Title: secY – Protein translocase subunit SecY in Staphylococcus aureus

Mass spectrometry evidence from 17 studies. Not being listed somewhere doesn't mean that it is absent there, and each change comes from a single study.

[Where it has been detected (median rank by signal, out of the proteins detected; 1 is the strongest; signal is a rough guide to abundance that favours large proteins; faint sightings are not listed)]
* cultured cells	rank 480 of 1500 (14 studies, middle half 410 to 690)

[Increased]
* crizotinib (0.5x MIC, 2 h) vs untreated — S. aureus Newman cultured in TSB — 1.8× (n=3)
* monensin-resistant mutant 4 vs susceptible parent strain — Staphylococcus aureus USA300 JE2 strains grown in Mueller-Hinton broth — 1.5× (n=2)
* 6 µM L15 (5 h) vs DMSO — Staphylococcus aureus USA300 Lac (JE2) cells — 1.5× (n=4)
* growth in milk vs growth on BHI — Staphylococcus aureus JE2 (MRSA) cultures grown on agar — 1.9× (n=5)

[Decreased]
* A549 cell infection environment vs TSB medium — ciprofloxacin-sensitive Staphylococcus aureus (strain NCTC 8325 background) — 1.6× (n=3)
* 3.13 µM I16 vs DMSO, stationary phase — Staphylococcus aureus NCTC 8325 cultures in stationary growth phase — 2× (n=3)
* 16 h vs 3 h of growth — secreted proteins from Staphylococcus aureus USA300 LAC cultures grown in TSB — 2.7× (n=4)

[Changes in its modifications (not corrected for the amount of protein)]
* S256 phosphorylation (O08387): stp deletion vs wild type — Staphylococcus aureus cultures exposed to acidic DMEM — 1.9× higher (n=4)
* S256 phosphorylation (O08387): acidic pH 5.5 vs pH 7.4, wild type — Staphylococcus aureus NCTC 8325 cells — 1.6× lower (n=4)